== ate-1 (Arginyl-tRNA--protein transferase 1) in Caenorhabditis elegans ==

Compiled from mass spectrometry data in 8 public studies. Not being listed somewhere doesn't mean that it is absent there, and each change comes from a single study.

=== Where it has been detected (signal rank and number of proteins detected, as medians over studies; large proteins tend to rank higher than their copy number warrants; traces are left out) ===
* whole body	rank 2300 of 5200 (2 studies, 990 to 3600)
* whole organism	rank 3000 of 5100 (3 studies, 2000 to 3100)
* whole animal	rank 3200 of 5500 (2 studies, 2900 to 3600)

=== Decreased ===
* soluble fraction of lysate from non-synchronized hsp-17 deletion Caenorhabditis elegans heated at 37 °C; added Sip1 vs no added chaperone: 1.7x (n=4)

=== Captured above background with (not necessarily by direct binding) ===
* streptavidin pull-downs from Caenorhabditis elegans worms; UFD-3 TurboID pull-down vs no TurboID control: 13x (n=3)